== TCDM_09340, Kinetoplast polyadenylation/uridylation factor 1, Trypanosoma cruzi ==

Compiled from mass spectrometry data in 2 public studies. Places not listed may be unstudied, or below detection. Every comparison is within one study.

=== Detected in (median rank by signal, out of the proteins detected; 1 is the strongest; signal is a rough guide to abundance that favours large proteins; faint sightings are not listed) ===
- cultured cells  rank 740 of 3400 (2 studies, 520 to 950)
- cultured cells (Trypanosoma cruzi with Rattus norvegicus)  rank 960 of 3100 (1 study)

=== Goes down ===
- Trypanosoma cruzi Sylvio X10 metacyclic trypomastigotes purified from culture vs Trypanosoma cruzi Sylvio X10 epimastigotes from axenic culture | metacyclic trypomastigotes vs epimastigotes | 1.4-fold (n=4)
- Trypanosoma cruzi Sylvio X10 amastigotes purified from infected H9-C2 cardiomyocyte cultures vs Trypanosoma cruzi Sylvio X10 epimastigotes from axenic culture | amastigotes vs epimastigotes | 1.8-fold (n=4)
- Trypanosoma cruzi Sylvio X10 cell culture-derived trypomastigotes from infected H9-C2 cardiomyocyte cultures vs Trypanosoma cruzi Sylvio X10 epimastigotes from axenic culture | cell-derived trypomastigotes vs epimastigotes | 1.6-fold (n=4)